Title: Glycine max LOC100804103 – Beta-galactosidase [K7MNX9]

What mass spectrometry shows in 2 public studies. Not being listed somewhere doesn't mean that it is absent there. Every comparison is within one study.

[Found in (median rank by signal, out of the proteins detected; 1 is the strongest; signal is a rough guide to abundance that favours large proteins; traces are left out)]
• radicle [rank 1200 of 3100 (1 study)]
• root [rank 1800 of 5500 (1 study)]

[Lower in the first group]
• 50 mM CaCl2 vs water — radicles of germinating soybean seeds — 3.6-fold (n=3)